Title: Candida albicans RIP1, Cytochrome b-c1 complex subunit Rieske, mitochondrial

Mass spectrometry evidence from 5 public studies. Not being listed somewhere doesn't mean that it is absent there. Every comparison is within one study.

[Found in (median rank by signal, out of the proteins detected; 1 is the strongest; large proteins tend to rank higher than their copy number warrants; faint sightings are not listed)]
• cultured cells — no. 610 of 3600 (3 studies, 420 to 990)
• bone marrow-derived macrophages (Mus musculus with Candida albicans) — no. 1500 of 9300 (1 study)

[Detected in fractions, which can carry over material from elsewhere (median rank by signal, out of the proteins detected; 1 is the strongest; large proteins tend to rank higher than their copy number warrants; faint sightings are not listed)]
• cultured cells, mitochondria — no. 110 of 2000 (1 study)